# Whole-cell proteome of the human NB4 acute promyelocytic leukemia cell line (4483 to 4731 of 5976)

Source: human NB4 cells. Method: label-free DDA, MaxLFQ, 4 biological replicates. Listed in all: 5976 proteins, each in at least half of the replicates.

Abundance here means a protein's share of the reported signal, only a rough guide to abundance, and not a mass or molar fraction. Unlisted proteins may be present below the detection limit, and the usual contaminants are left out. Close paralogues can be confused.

{"Gene": "GNA15", "Name": "Guanine nucleotide-binding protein subunit alpha-15", "Abundance (ppm)": 9.8}
{"Gene": "MAN2A2", "Name": "Alpha-mannosidase 2x", "Abundance (ppm)": 9.8}
{"Gene": "DCP1B", "Name": "mRNA-decapping enzyme 1B", "Abundance (ppm)": 9.8}
{"Gene": "HSP90AB4P", "Name": "Putative heat shock protein HSP 90-beta 4", "Abundance (ppm)": 9.7}
{"Gene": "UBR2", "Name": "E3 ubiquitin-protein ligase UBR2", "Abundance (ppm)": 9.7}
{"Gene": "BRMS1", "Name": "Breast cancer metastasis-suppressor 1", "Abundance (ppm)": 9.7}
{"Gene": "R3HDM1", "Name": "R3H domain-containing protein 1", "Abundance (ppm)": 9.7}
{"Gene": "RNASE3", "Name": "Eosinophil cationic protein", "Abundance (ppm)": 9.7}
{"Gene": "PPP2R5A", "Name": "Serine/threonine-protein phosphatase 2A 56 kDa regulatory subunit alpha isoform", "Abundance (ppm)": 9.7}
{"Gene": "NEU1", "Name": "Sialidase-1", "Abundance (ppm)": 9.7}
{"Gene": "MICU2", "Name": "Calcium uptake protein 2, mitochondrial", "Abundance (ppm)": 9.7}
{"Gene": "PARL", "Name": "Presenilin-associated rhomboid-like protein, mitochondrial", "Abundance (ppm)": 9.7}
{"Gene": "VTI1A", "Name": "Vesicle transport through interaction with t-SNAREs homolog 1A", "Abundance (ppm)": 9.7}
{"Gene": "DUS1L", "Name": "tRNA-dihydrouridine(16/17) synthase [NAD(P)(+)]-like", "Abundance (ppm)": 9.7}
{"Gene": "KAT2A", "Name": "Histone acetyltransferase KAT2A", "Abundance (ppm)": 9.7}
{"Gene": "FAM133B/FAM133A", "Name": "Protein FAM133B", "Abundance (ppm)": 9.7}
{"Gene": "ADAM17", "Name": "Disintegrin and metalloproteinase domain-containing protein 17", "Abundance (ppm)": 9.7}
{"Gene": "LAMC1", "Name": "Laminin subunit gamma-1", "Abundance (ppm)": 9.7}
{"Gene": "MLYCD", "Name": "Malonyl-CoA decarboxylase, mitochondrial", "Abundance (ppm)": 9.7}
{"Gene": "ACTR5", "Name": "Actin-related protein 5", "Abundance (ppm)": 9.7}
{"Gene": "KLHDC4", "Name": "Kelch domain-containing protein 4", "Abundance (ppm)": 9.6}
{"Gene": "UXS1", "Name": "UDP-glucuronic acid decarboxylase 1", "Abundance (ppm)": 9.6}
{"Gene": "TRAPPC2L", "Name": "Trafficking protein particle complex subunit 2-like protein", "Abundance (ppm)": 9.6}
{"Gene": "LAIR1", "Name": "Leukocyte-associated immunoglobulin-like receptor 1", "Abundance (ppm)": 9.6}
{"Gene": "SOAT1", "Name": "Sterol O-acyltransferase 1", "Abundance (ppm)": 9.6}
{"Gene": "VMA12", "Name": "Vacuolar ATPase assembly protein VMA12", "Abundance (ppm)": 9.6}
{"Gene": "SNX15", "Name": "Sorting nexin-15", "Abundance (ppm)": 9.6}
{"Gene": "CCDC59", "Name": "Thyroid transcription factor 1-associated protein 26", "Abundance (ppm)": 9.6}
{"Gene": "NCK2", "Name": "Cytoplasmic protein NCK2", "Abundance (ppm)": 9.6}
{"Gene": "DYNLT1", "Name": "Dynein light chain Tctex-type 1", "Abundance (ppm)": 9.6}
{"Gene": "CNNM3", "Name": "Metal transporter CNNM3", "Abundance (ppm)": 9.6}
{"Gene": "FOXJ3", "Name": "Forkhead box protein J3", "Abundance (ppm)": 9.6}
{"Gene": "POP4", "Name": "Ribonuclease P protein subunit p29", "Abundance (ppm)": 9.6}
{"Gene": "ZFPL1", "Name": "Zinc finger protein-like 1", "Abundance (ppm)": 9.6}
{"Gene": "CEPT1", "Name": "Choline/ethanolaminephosphotransferase 1", "Abundance (ppm)": 9.6}
{"Gene": "RYBP", "Name": "RING1 and YY1-binding protein", "Abundance (ppm)": 9.5}
{"Gene": "RWDD4", "Name": "RWD domain-containing protein 4", "Abundance (ppm)": 9.5}
{"Gene": "GPAT4", "Name": "Glycerol-3-phosphate acyltransferase 4", "Abundance (ppm)": 9.5}
{"Gene": "ALG9", "Name": "Alpha-1,2-mannosyltransferase ALG9", "Abundance (ppm)": 9.5}
{"Gene": "FBXL18", "Name": "F-box/LRR-repeat protein 18", "Abundance (ppm)": 9.5}
{"Gene": "MMP14", "Name": "Matrix metalloproteinase-14", "Abundance (ppm)": 9.5}
{"Gene": "THG1L", "Name": "Probable tRNA(His) guanylyltransferase", "Abundance (ppm)": 9.5}
{"Gene": "SRFBP1", "Name": "Serum response factor-binding protein 1", "Abundance (ppm)": 9.5}
{"Gene": "DIPK2A", "Name": "Divergent protein kinase domain 2A", "Abundance (ppm)": 9.5}
{"Gene": "MLST8", "Name": "Target of rapamycin complex subunit LST8", "Abundance (ppm)": 9.5}
{"Gene": "ANKRD54", "Name": "Ankyrin repeat domain-containing protein 54", "Abundance (ppm)": 9.5}
{"Gene": "CRIPT", "Name": "Cysteine-rich PDZ-binding protein", "Abundance (ppm)": 9.5}
{"Gene": "EI24", "Name": "Etoposide-induced protein 2.4 homolog", "Abundance (ppm)": 9.5}
{"Gene": "LRMDA", "Name": "Leucine-rich melanocyte differentiation-associated protein", "Abundance (ppm)": 9.5}
{"Gene": "RFTN1", "Name": "Raftlin", "Abundance (ppm)": 9.4}
{"Gene": "ITPRID2", "Name": "Protein ITPRID2", "Abundance (ppm)": 9.4}
{"Gene": "CEP97", "Name": "Centrosomal protein of 97 kDa", "Abundance (ppm)": 9.4}
{"Gene": "PDLIM7", "Name": "PDZ and LIM domain protein 7", "Abundance (ppm)": 9.4}
{"Gene": "RABEPK", "Name": "Rab9 effector protein with kelch motifs", "Abundance (ppm)": 9.4}
{"Gene": "CASC3", "Name": "Protein CASC3", "Abundance (ppm)": 9.4}
{"Gene": "WDR91", "Name": "WD repeat-containing protein 91", "Abundance (ppm)": 9.4}
{"Gene": "LRRC57", "Name": "Leucine-rich repeat-containing protein 57", "Abundance (ppm)": 9.4}
{"Gene": "MED6", "Name": "Mediator of RNA polymerase II transcription subunit 6", "Abundance (ppm)": 9.4}
{"Gene": "ATPAF2", "Name": "ATP synthase mitochondrial F1 complex assembly factor 2", "Abundance (ppm)": 9.4}
{"Gene": "IBA57", "Name": "Iron-sulfur cluster assembly factor IBA57, mitochondrial", "Abundance (ppm)": 9.4}
{"Gene": "NADSYN1", "Name": "Glutamine-dependent NAD(+) synthetase", "Abundance (ppm)": 9.4}
{"Gene": "PRSS21", "Name": "Testisin", "Abundance (ppm)": 9.4}
{"Gene": "TMEM70", "Name": "Transmembrane protein 70, mitochondrial", "Abundance (ppm)": 9.3}
{"Gene": "AKAP11", "Name": "A-kinase anchor protein 11", "Abundance (ppm)": 9.3}
{"Gene": "UBR1", "Name": "E3 ubiquitin-protein ligase UBR1", "Abundance (ppm)": 9.3}
{"Gene": "ARID4A", "Name": "AT-rich interactive domain-containing protein 4A", "Abundance (ppm)": 9.3}
{"Gene": "USF1", "Name": "Upstream stimulatory factor 1", "Abundance (ppm)": 9.3}
{"Gene": "PRMT7", "Name": "Protein arginine N-methyltransferase 7", "Abundance (ppm)": 9.3}
{"Gene": "NUFIP1", "Name": "FMR1-interacting protein NUFIP1", "Abundance (ppm)": 9.3}
{"Gene": "C1orf174", "Name": "UPF0688 protein C1orf174", "Abundance (ppm)": 9.3}
{"Gene": "WDR37", "Name": "WD repeat-containing protein 37", "Abundance (ppm)": 9.3}
{"Gene": "UIMC1", "Name": "BRCA1-A complex subunit RAP80", "Abundance (ppm)": 9.3}
{"Gene": "F10", "Name": "Coagulation factor X", "Abundance (ppm)": 9.3}
{"Gene": "CD46", "Name": "Membrane cofactor protein", "Abundance (ppm)": 9.3}
{"Gene": "EEF2K", "Name": "Eukaryotic elongation factor 2 kinase", "Abundance (ppm)": 9.3}
{"Gene": "EML2", "Name": "Echinoderm microtubule-associated protein-like 2", "Abundance (ppm)": 9.3}
{"Gene": "E2F4", "Name": "Transcription factor E2F4", "Abundance (ppm)": 9.3}
{"Gene": "NFATC3", "Name": "Nuclear factor of activated T-cells, cytoplasmic 3", "Abundance (ppm)": 9.3}
{"Gene": "LIG4", "Name": "DNA ligase 4", "Abundance (ppm)": 9.3}
{"Gene": "CAMSAP1", "Name": "Calmodulin-regulated spectrin-associated protein 1", "Abundance (ppm)": 9.3}
{"Gene": "CDC34", "Name": "Ubiquitin-conjugating enzyme E2 R1", "Abundance (ppm)": 9.2}
{"Gene": "COQ7", "Name": "NADPH-dependent 3-demethoxyubiquinone 3-hydroxylase, mitochondrial", "Abundance (ppm)": 9.2}
{"Gene": "STEEP1", "Name": "STING ER exit protein", "Abundance (ppm)": 9.2}
{"Gene": "CDS2", "Name": "Phosphatidate cytidylyltransferase 2", "Abundance (ppm)": 9.2}
{"Gene": "FHIP2A", "Name": "FHF complex subunit HOOK interacting protein 2A", "Abundance (ppm)": 9.2}
{"Gene": "PSMG3", "Name": "Proteasome assembly chaperone 3", "Abundance (ppm)": 9.2}
{"Gene": "STARD7", "Name": "StAR-related lipid transfer protein 7, mitochondrial", "Abundance (ppm)": 9.2}
{"Gene": "PDPK1/PDPK2P", "Name": "3-phosphoinositide-dependent protein kinase 1", "Abundance (ppm)": 9.2}
{"Gene": "DPH2", "Name": "2-(3-amino-3-carboxypropyl)histidine synthase subunit 2", "Abundance (ppm)": 9.2}
{"Gene": "COMMD5", "Name": "COMM domain-containing protein 5", "Abundance (ppm)": 9.2}
{"Gene": "TMEM38B", "Name": "Trimeric intracellular cation channel type B", "Abundance (ppm)": 9.2}
{"Gene": "GTF2H4", "Name": "General transcription factor IIH subunit 4", "Abundance (ppm)": 9.2}
{"Gene": "KNSTRN", "Name": "Small kinetochore-associated protein", "Abundance (ppm)": 9.2}
{"Gene": "THAP12", "Name": "52 kDa repressor of the inhibitor of the protein kinase", "Abundance (ppm)": 9.2}
{"Gene": "DUSP3", "Name": "Dual specificity protein phosphatase 3", "Abundance (ppm)": 9.1}
{"Gene": "CBX8", "Name": "Chromobox protein homolog 8", "Abundance (ppm)": 9.1}
{"Gene": "ATRN", "Name": "Attractin", "Abundance (ppm)": 9.1}
{"Gene": "LMF2", "Name": "Lipase maturation factor 2", "Abundance (ppm)": 9.1}
{"Gene": "ASL", "Name": "Argininosuccinate lyase", "Abundance (ppm)": 9.1}
{"Gene": "TBP/TBPL2", "Name": "TATA-box-binding protein", "Abundance (ppm)": 9.1}
{"Gene": "SHKBP1", "Name": "SH3KBP1-binding protein 1", "Abundance (ppm)": 9.1}
{"Gene": "THNSL1", "Name": "Threonine synthase-like 1", "Abundance (ppm)": 9.1}
{"Gene": "AGO1", "Name": "Protein argonaute-1", "Abundance (ppm)": 9}
{"Gene": "BRD9", "Name": "Bromodomain-containing protein 9", "Abundance (ppm)": 9}
{"Gene": "CCNB2", "Name": "G2/mitotic-specific cyclin-B2", "Abundance (ppm)": 9}
{"Gene": "TSEN2", "Name": "tRNA-splicing endonuclease subunit Sen2", "Abundance (ppm)": 9}
{"Gene": "NSMCE1", "Name": "Non-structural maintenance of chromosomes element 1 homolog", "Abundance (ppm)": 9}
{"Gene": "GNB1L", "Name": "Guanine nucleotide-binding protein subunit beta-like protein 1", "Abundance (ppm)": 9}
{"Gene": "CSRP1", "Name": "Cysteine and glycine-rich protein 1", "Abundance (ppm)": 9}
{"Gene": "MED29", "Name": "Mediator of RNA polymerase II transcription subunit 29", "Abundance (ppm)": 9}
{"Gene": "ACOT8", "Name": "Acyl-coenzyme A thioesterase 8", "Abundance (ppm)": 9}
{"Gene": "CAAP1", "Name": "Caspase activity and apoptosis inhibitor 1", "Abundance (ppm)": 9}
{"Gene": "CTU2", "Name": "Cytoplasmic tRNA 2-thiolation protein 2", "Abundance (ppm)": 9}
{"Gene": "UBE2L6", "Name": "Ubiquitin/ISG15-conjugating enzyme E2 L6", "Abundance (ppm)": 9}
{"Gene": "RNASEL", "Name": "2-5A-dependent ribonuclease", "Abundance (ppm)": 9}
{"Gene": "GOLM2", "Name": "Protein GOLM2", "Abundance (ppm)": 9}
{"Gene": "TMEM14C", "Name": "Transmembrane protein 14C", "Abundance (ppm)": 8.9}
{"Gene": "PCGF6", "Name": "Polycomb group RING finger protein 6", "Abundance (ppm)": 8.9}
{"Gene": "MRPL33", "Name": "Large ribosomal subunit protein bL33m", "Abundance (ppm)": 8.9}
{"Gene": "FCF1", "Name": "rRNA-processing protein FCF1 homolog", "Abundance (ppm)": 8.9}
{"Gene": "NF1", "Name": "Neurofibromin", "Abundance (ppm)": 8.9}
{"Gene": "SMAD1", "Name": "Mothers against decapentaplegic homolog 1", "Abundance (ppm)": 8.9}
{"Gene": "ATP11A", "Name": "Phospholipid-transporting ATPase IH", "Abundance (ppm)": 8.9}
{"Gene": "INO80", "Name": "Chromatin-remodeling ATPase INO80", "Abundance (ppm)": 8.9}
{"Gene": "TAF7", "Name": "Transcription initiation factor TFIID subunit 7", "Abundance (ppm)": 8.9}
{"Gene": "GSE1", "Name": "Genetic suppressor element 1", "Abundance (ppm)": 8.9}
{"Gene": "ZNF121", "Name": "Zinc finger protein 121", "Abundance (ppm)": 8.9}
{"Gene": "KIF20A", "Name": "Kinesin-like protein KIF20A", "Abundance (ppm)": 8.9}
{"Gene": "PINX1", "Name": "PIN2/TERF1-interacting telomerase inhibitor 1", "Abundance (ppm)": 8.9}
{"Gene": "WDSUB1", "Name": "WD repeat, SAM and U-box domain-containing protein 1", "Abundance (ppm)": 8.9}
{"Gene": "ORC1", "Name": "Origin recognition complex subunit 1", "Abundance (ppm)": 8.9}
{"Gene": "KLHL7", "Name": "Kelch-like protein 7", "Abundance (ppm)": 8.9}
{"Gene": "MTIF3", "Name": "Translation initiation factor IF-3, mitochondrial", "Abundance (ppm)": 8.8}
{"Gene": "CHMP3", "Name": "Charged multivesicular body protein 3", "Abundance (ppm)": 8.8}
{"Gene": "ECSIT", "Name": "Evolutionarily conserved signaling intermediate in Toll pathway, mitochondrial", "Abundance (ppm)": 8.8}
{"Gene": "ARID3B", "Name": "AT-rich interactive domain-containing protein 3B", "Abundance (ppm)": 8.8}
{"Gene": "ATG16L1", "Name": "Autophagy-related protein 16-1", "Abundance (ppm)": 8.8}
{"Gene": "ARFGAP3", "Name": "ADP-ribosylation factor GTPase-activating protein 3", "Abundance (ppm)": 8.8}
{"Gene": "CORO1B", "Name": "Coronin-1B", "Abundance (ppm)": 8.8}
{"Gene": "XIAP", "Name": "E3 ubiquitin-protein ligase XIAP", "Abundance (ppm)": 8.8}
{"Gene": "IGFBP4", "Name": "Insulin-like growth factor-binding protein 4", "Abundance (ppm)": 8.8}
{"Gene": "MGA", "Name": "MAX gene-associated protein", "Abundance (ppm)": 8.8}
{"Gene": "ANKMY2", "Name": "Ankyrin repeat and MYND domain-containing protein 2", "Abundance (ppm)": 8.8}
{"Gene": "GET4", "Name": "Golgi to ER traffic protein 4 homolog", "Abundance (ppm)": 8.8}
{"Gene": "PSTPIP2", "Name": "Proline-serine-threonine phosphatase-interacting protein 2", "Abundance (ppm)": 8.8}
{"Gene": "SINHCAF", "Name": "SIN3-HDAC complex-associated factor", "Abundance (ppm)": 8.8}
{"Gene": "TAOK1", "Name": "Serine/threonine-protein kinase TAO1", "Abundance (ppm)": 8.7}
{"Gene": "ABCC1", "Name": "Multidrug resistance-associated protein 1", "Abundance (ppm)": 8.7}
{"Gene": "AVL9", "Name": "Late secretory pathway protein AVL9 homolog", "Abundance (ppm)": 8.7}
{"Gene": "IMPACT", "Name": "Protein IMPACT", "Abundance (ppm)": 8.7}
{"Gene": "COX8A", "Name": "Cytochrome c oxidase subunit 8A, mitochondrial", "Abundance (ppm)": 8.7}
{"Gene": "WBP4", "Name": "WW domain-binding protein 4", "Abundance (ppm)": 8.7}
{"Gene": "ARL6IP6", "Name": "ADP-ribosylation factor-like protein 6-interacting protein 6", "Abundance (ppm)": 8.7}
{"Gene": "VEZF1", "Name": "Vascular endothelial zinc finger 1", "Abundance (ppm)": 8.7}
{"Gene": "UAP1L1", "Name": "UDP-N-acetylhexosamine pyrophosphorylase-like protein 1", "Abundance (ppm)": 8.7}
{"Gene": "GXYLT1", "Name": "Glucoside xylosyltransferase 1", "Abundance (ppm)": 8.7}
{"Gene": "MED18", "Name": "Mediator of RNA polymerase II transcription subunit 18", "Abundance (ppm)": 8.7}
{"Gene": "DCAF16", "Name": "DDB1- and CUL4-associated factor 16", "Abundance (ppm)": 8.7}
{"Gene": "ATAD5", "Name": "ATPase family AAA domain-containing protein 5", "Abundance (ppm)": 8.7}
{"Gene": "MRPL32", "Name": "Large ribosomal subunit protein bL32m", "Abundance (ppm)": 8.7}
{"Gene": "CETN3", "Name": "Centrin-3", "Abundance (ppm)": 8.6}
{"Gene": "MOCS3", "Name": "Adenylyltransferase and sulfurtransferase MOCS3", "Abundance (ppm)": 8.6}
{"Gene": "MED27", "Name": "Mediator of RNA polymerase II transcription subunit 27", "Abundance (ppm)": 8.6}
{"Gene": "KIAA0930", "Name": "Uncharacterized protein KIAA0930", "Abundance (ppm)": 8.6}
{"Gene": "PLA2G15", "Name": "Lysosomal phospholipase A and acyltransferase", "Abundance (ppm)": 8.6}
{"Gene": "MTHFSD", "Name": "Methenyltetrahydrofolate synthase domain-containing protein", "Abundance (ppm)": 8.6}
{"Gene": "TFAP4", "Name": "Transcription factor AP-4", "Abundance (ppm)": 8.6}
{"Gene": "DTNBP1", "Name": "Dysbindin", "Abundance (ppm)": 8.6}
{"Gene": "MMGT1", "Name": "ER membrane protein complex subunit 5", "Abundance (ppm)": 8.6}
{"Gene": "VMP1", "Name": "Vacuole membrane protein 1", "Abundance (ppm)": 8.6}
{"Gene": "MIS18A", "Name": "Protein Mis18-alpha", "Abundance (ppm)": 8.6}
{"Gene": "CEP250", "Name": "Centrosome-associated protein CEP250", "Abundance (ppm)": 8.6}
{"Gene": "VPS41", "Name": "Vacuolar protein sorting-associated protein 41 homolog", "Abundance (ppm)": 8.6}
{"Gene": "TMEM201", "Name": "Transmembrane protein 201", "Abundance (ppm)": 8.6}
{"Gene": "TMEM41A", "Name": "Transmembrane protein 41A", "Abundance (ppm)": 8.6}
{"Gene": "SUMO3", "Name": "Small ubiquitin-related modifier 3", "Abundance (ppm)": 8.6}
{"Gene": "KIF21A", "Name": "Kinesin-like protein KIF21A", "Abundance (ppm)": 8.6}
{"Gene": "RFX5", "Name": "DNA-binding protein RFX5", "Abundance (ppm)": 8.6}
{"Gene": "ZC3H8", "Name": "Zinc finger CCCH domain-containing protein 8", "Abundance (ppm)": 8.6}
{"Gene": "TIPIN", "Name": "TIMELESS-interacting protein", "Abundance (ppm)": 8.6}
{"Gene": "RUSF1", "Name": "RUS family member 1", "Abundance (ppm)": 8.6}
{"Gene": "NAGPA", "Name": "N-acetylglucosamine-1-phosphodiester alpha-N-acetylglucosaminidase", "Abundance (ppm)": 8.6}
{"Gene": "PI4K2A", "Name": "Phosphatidylinositol 4-kinase type 2-alpha", "Abundance (ppm)": 8.5}
{"Gene": "ZNF318", "Name": "Zinc finger protein 318", "Abundance (ppm)": 8.5}
{"Gene": "SLC30A1", "Name": "Proton-coupled zinc antiporter SLC30A1", "Abundance (ppm)": 8.5}
{"Gene": "ZNF281", "Name": "Zinc finger protein 281", "Abundance (ppm)": 8.5}
{"Gene": "MAPK8/MAPK10", "Name": "Mitogen-activated protein kinase 8", "Abundance (ppm)": 8.5}
{"Gene": "CNOT7", "Name": "CCR4-NOT transcription complex subunit 7", "Abundance (ppm)": 8.5}
{"Gene": "WDR89", "Name": "WD repeat-containing protein 89", "Abundance (ppm)": 8.5}
{"Gene": "FLAD1", "Name": "FAD synthase", "Abundance (ppm)": 8.5}
{"Gene": "PASK", "Name": "PAS domain-containing serine/threonine-protein kinase", "Abundance (ppm)": 8.5}
{"Gene": "MRPL35", "Name": "Large ribosomal subunit protein bL35m", "Abundance (ppm)": 8.5}
{"Gene": "TRADD", "Name": "Tumor necrosis factor receptor type 1-associated DEATH domain protein", "Abundance (ppm)": 8.5}
{"Gene": "PDE6D", "Name": "Retinal rod rhodopsin-sensitive cGMP 3',5'-cyclic phosphodiesterase subunit delta", "Abundance (ppm)": 8.5}
{"Gene": "BNIP2", "Name": "BCL2/adenovirus E1B 19 kDa protein-interacting protein 2", "Abundance (ppm)": 8.5}
{"Gene": "CAMK2D", "Name": "Calcium/calmodulin-dependent protein kinase type II subunit delta", "Abundance (ppm)": 8.4}
{"Gene": "KRIT1", "Name": "Krev interaction trapped protein 1", "Abundance (ppm)": 8.4}
{"Gene": "IFI35", "Name": "Interferon-induced 35 kDa protein", "Abundance (ppm)": 8.4}
{"Gene": "FAM20B", "Name": "Glycosaminoglycan xylosylkinase", "Abundance (ppm)": 8.4}
{"Gene": "ODR4", "Name": "Protein odr-4 homolog", "Abundance (ppm)": 8.4}
{"Gene": "WASHC3", "Name": "WASH complex subunit 3", "Abundance (ppm)": 8.4}
{"Gene": "SSBP3", "Name": "Single-stranded DNA-binding protein 3", "Abundance (ppm)": 8.4}
{"Gene": "SSNA1", "Name": "Microtubule nucleation factor SSNA1", "Abundance (ppm)": 8.4}
{"Gene": "MACROH2A2", "Name": "Core histone macro-H2A.2", "Abundance (ppm)": 8.4}
{"Gene": "EARS2", "Name": "Nondiscriminating glutamyl-tRNA synthetase EARS2, mitochondrial", "Abundance (ppm)": 8.4}
{"Gene": "NEMP1", "Name": "Nuclear envelope integral membrane protein 1", "Abundance (ppm)": 8.4}
{"Gene": "RNF5", "Name": "E3 ubiquitin-protein ligase RNF5", "Abundance (ppm)": 8.4}
{"Gene": "ECD", "Name": "Protein ecdysoneless homolog", "Abundance (ppm)": 8.4}
{"Gene": "CHST14", "Name": "Carbohydrate sulfotransferase 14", "Abundance (ppm)": 8.4}
{"Gene": "DGAT1", "Name": "Diacylglycerol O-acyltransferase 1", "Abundance (ppm)": 8.4}
{"Gene": "PTGS1", "Name": "Prostaglandin G/H synthase 1", "Abundance (ppm)": 8.4}
{"Gene": "COG8", "Name": "Conserved oligomeric Golgi complex subunit 8", "Abundance (ppm)": 8.4}
{"Gene": "UVRAG", "Name": "UV radiation resistance-associated gene protein", "Abundance (ppm)": 8.3}
{"Gene": "POLB", "Name": "DNA polymerase beta", "Abundance (ppm)": 8.3}
{"Gene": "GABARAP", "Name": "Gamma-aminobutyric acid receptor-associated protein", "Abundance (ppm)": 8.3}
{"Gene": "SENP1", "Name": "Sentrin-specific protease 1", "Abundance (ppm)": 8.3}
{"Gene": "PHACTR4", "Name": "Phosphatase and actin regulator 4", "Abundance (ppm)": 8.3}
{"Gene": "WWP2", "Name": "NEDD4-like E3 ubiquitin-protein ligase WWP2", "Abundance (ppm)": 8.3}
{"Gene": "MTG1", "Name": "Mitochondrial ribosome-associated GTPase 1", "Abundance (ppm)": 8.3}
{"Gene": "MED9", "Name": "Mediator of RNA polymerase II transcription subunit 9", "Abundance (ppm)": 8.3}
{"Gene": "GSDMD", "Name": "Gasdermin-D", "Abundance (ppm)": 8.3}
{"Gene": "GPSM3", "Name": "G-protein-signaling modulator 3", "Abundance (ppm)": 8.3}
{"Gene": "HIGD1A", "Name": "HIG1 domain family member 1A, mitochondrial", "Abundance (ppm)": 8.3}
{"Gene": "LYRM4", "Name": "LYR motif-containing protein 4", "Abundance (ppm)": 8.3}
{"Gene": "PBX2", "Name": "Pre-B-cell leukemia transcription factor 2", "Abundance (ppm)": 8.3}
{"Gene": "RPS6KB2", "Name": "Ribosomal protein S6 kinase beta-2", "Abundance (ppm)": 8.3}
{"Gene": "VPS50", "Name": "Syndetin", "Abundance (ppm)": 8.3}
{"Gene": "SEMA4D", "Name": "Semaphorin-4D", "Abundance (ppm)": 8.3}
{"Gene": "GOLT1B", "Name": "Vesicle transport protein GOT1B", "Abundance (ppm)": 8.3}
{"Gene": "CERS6", "Name": "Ceramide synthase 6", "Abundance (ppm)": 8.3}
{"Gene": "RBM38/RBM24", "Name": "RNA-binding protein 38", "Abundance (ppm)": 8.3}
{"Gene": "MTA3", "Name": "Metastasis-associated protein MTA3", "Abundance (ppm)": 8.2}
{"Gene": "C12orf57", "Name": "Protein C10", "Abundance (ppm)": 8.2}
{"Gene": "TTC19", "Name": "Tetratricopeptide repeat protein 19, mitochondrial", "Abundance (ppm)": 8.2}
{"Gene": "PAK1", "Name": "Serine/threonine-protein kinase PAK 1", "Abundance (ppm)": 8.2}
{"Gene": "SYNJ2BP", "Name": "Synaptojanin-2-binding protein", "Abundance (ppm)": 8.2}
{"Gene": "FUT8", "Name": "Alpha-(1,6)-fucosyltransferase", "Abundance (ppm)": 8.2}
{"Gene": "POLE2", "Name": "DNA polymerase epsilon subunit 2", "Abundance (ppm)": 8.2}
{"Gene": "CHUK", "Name": "Inhibitor of nuclear factor kappa-B kinase subunit alpha", "Abundance (ppm)": 8.2}
{"Gene": "CMC1", "Name": "COX assembly mitochondrial protein homolog", "Abundance (ppm)": 8.2}
{"Gene": "ERAP2", "Name": "Endoplasmic reticulum aminopeptidase 2", "Abundance (ppm)": 8.2}
{"Gene": "CAPN12", "Name": "Calpain-12", "Abundance (ppm)": 8.2}
{"Gene": "PHC2", "Name": "Polyhomeotic-like protein 2", "Abundance (ppm)": 8.2}
{"Gene": "PRRC2B", "Name": "Protein PRRC2B", "Abundance (ppm)": 8.2}
{"Gene": "SNRNP27", "Name": "U4/U6.U5 small nuclear ribonucleoprotein 27 kDa protein", "Abundance (ppm)": 8.2}
{"Gene": "CEP131", "Name": "Centrosomal protein of 131 kDa", "Abundance (ppm)": 8.2}
{"Gene": "LHPP", "Name": "Phospholysine phosphohistidine inorganic pyrophosphate phosphatase", "Abundance (ppm)": 8.2}
{"Gene": "PTGR2", "Name": "Prostaglandin reductase 2", "Abundance (ppm)": 8.2}
{"Gene": "TTC13", "Name": "Tetratricopeptide repeat protein 13", "Abundance (ppm)": 8.1}